## Proteus mirabilis Adenylosuccinate synthetase (purA)

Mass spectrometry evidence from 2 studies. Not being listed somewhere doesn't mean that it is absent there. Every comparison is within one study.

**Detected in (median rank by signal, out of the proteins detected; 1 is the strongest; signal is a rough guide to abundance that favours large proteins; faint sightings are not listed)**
- cultured cells [no. 170 of 1700 (1 study)]
- biofilm (Proteus mirabilis with Escherichia coli) [no. 350 of 5300 (1 study)]
- biofilm (Proteus mirabilis with Escherichia coli with Enterococcus faecalis) [no. 370 of 5700 (1 study)]
- biofilm (Proteus mirabilis with Enterococcus faecalis) [no. 370 of 5000 (1 study)]